# Cer 19:1;O2/22:0

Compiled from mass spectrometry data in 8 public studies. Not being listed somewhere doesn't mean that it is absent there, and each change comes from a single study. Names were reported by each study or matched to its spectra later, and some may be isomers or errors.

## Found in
blood plasma (Homo sapiens)  2 studies
blood plasma (Mus musculus)  2 studies
skeletal muscle (Danio rerio)  1 study
subcutaneous adipose tissue (Homo sapiens)  1 study
visceral adipose tissue (Homo sapiens)  1 study
aortic valve (Homo sapiens)  1 study
heart (Mus musculus)  1 study

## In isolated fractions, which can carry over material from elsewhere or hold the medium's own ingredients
kidney cortex, mitochondria (Rattus norvegicus)  1 study

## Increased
fibrotic vs mildly diseased section [tricuspid aortic valve tissue from female patients with fibro-calcific aortic valve disease]: 3.9x (n=6)
calcific vs mildly diseased section [tricuspid aortic valve tissue from female patients with fibro-calcific aortic valve disease]: 5.1x (n=6)
calcific vs mildly diseased section [tricuspid aortic valve tissue from male patients with fibro-calcific aortic valve disease]: 2.4x (n=8)
calcific vs mildly diseased section [bicuspid aortic valve tissue from female patients with fibro-calcific aortic valve disease]: 5.2x (n=4)
calcific vs mildly diseased section [bicuspid aortic valve tissue from male patients with fibro-calcific aortic valve disease]: 3.9x (n=4)

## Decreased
caPI3K transgene (homozygous) vs non-transgenic, females [ventricles of approximately 20-week-old female FVB/N mice]: 1.5x (n=12)

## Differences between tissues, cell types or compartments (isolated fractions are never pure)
visceral vs subcutaneous adipose tissue, obese [Homo sapiens]: 1.7x higher (n=6)